Title: HMG1 (3-hydroxy-3-methylglutaryl-coenzyme A reductase 1) in Candida albicans

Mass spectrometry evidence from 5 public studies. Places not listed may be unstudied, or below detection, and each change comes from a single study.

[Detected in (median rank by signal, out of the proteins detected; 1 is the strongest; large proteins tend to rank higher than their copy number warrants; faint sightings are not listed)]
- cultured cells | rank 1400 of 3600 (3 studies, 970 to 1600)
- bone marrow-derived macrophages (Mus musculus with Candida albicans) | rank 2600 of 9300 (1 study)

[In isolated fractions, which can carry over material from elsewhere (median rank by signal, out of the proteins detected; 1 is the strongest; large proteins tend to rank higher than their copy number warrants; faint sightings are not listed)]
- cultured cells, mitochondria | rank 500 of 2000 (1 study)

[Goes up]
- Candida albicans SC5314 cells; Spider medium vs YNB minimal medium: 2.5× (n=4)